== DNA polymerase delta catalytic subunit (POL3), Saccharomyces cerevisiae [P15436] ==

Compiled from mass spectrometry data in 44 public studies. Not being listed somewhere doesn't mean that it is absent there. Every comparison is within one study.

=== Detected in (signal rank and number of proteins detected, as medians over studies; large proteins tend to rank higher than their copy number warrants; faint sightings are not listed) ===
- cultured cells [no. 1900 of 3700 (37 studies, middle half 1600 to 2300)]

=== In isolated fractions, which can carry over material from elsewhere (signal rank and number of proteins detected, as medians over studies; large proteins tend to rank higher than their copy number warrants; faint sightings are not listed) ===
- cultured cells, chromatin [no. 590 of 4300 (2 studies, 390 to 800)]
- cultured cells, nucleus [no. 620 of 3400 (1 study)]

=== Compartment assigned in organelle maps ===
- nucleus [yeast cells]

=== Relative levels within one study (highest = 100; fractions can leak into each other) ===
- fractions of cultured cells: whole 100, crude membranes 89, carbonate-washed membranes 67, ER membranes, Rtn1 immunoisolation 49
- fractions of cultured cells: 78,000 g pellet 100, 24,000 g pellet 82, 12,000 g pellet 57, 6,000 g pellet 48, down to 1,000 g pellet 16

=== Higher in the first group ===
- 37 °C for 30 min then recovery at 25 °C vs 25 °C, in soluble fraction of Saccharomyces cerevisiae cultures: 2.2x (n=3)
- 42 °C for 30 min then recovery at 25 °C vs 25 °C, in soluble fraction of Saccharomyces cerevisiae cultures: 2.2x (n=3)
- 2 h recovery vs YPE growth, wild type, in Saccharomyces cerevisiae cells: 1.6x (n=3)

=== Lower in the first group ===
- nitrogen limitation (C/N 30) vs carbon limitation, in Saccharomyces cerevisiae chemostat cultures at dilution rate 0.2 per hour: 1.4x (n=2)
- nitrogen limitation (C/N 50) vs carbon limitation, in Saccharomyces cerevisiae chemostat cultures at dilution rate 0.2 per hour: 1.6x (n=2)

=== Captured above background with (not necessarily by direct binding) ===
- UV-crosslinked photoreactive cholesterol pull-down vs non-crosslinked control, in cytosol fraction of Saccharomyces cerevisiae enriched for sterol-binding proteins, captured with photoreactive clickable cholesterol: 2.1x (n=4)
- Mcm4-GFP pull-down vs untagged control, both untreated, in GFP-trap pull-downs from Saccharomyces cerevisiae W303 cells: 8.6x (n=4)
- Mcm4-GFP pull-down vs untagged control, both with MMS, in GFP-trap pull-downs from Saccharomyces cerevisiae W303 cells: 9.8x (n=3)

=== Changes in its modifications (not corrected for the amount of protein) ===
- S30 phosphorylation (P15436): starvation vs exponential growth, in Saccharomyces cerevisiae BY4741 cells: 14x lower (n=2)
- S56 phosphorylation (P15436): nitrogen starvation vs exponential growth, wild type, in Saccharomyces cerevisiae wild-type cells grown in synthetic dextrose complete medium: 1.9x lower (n=6)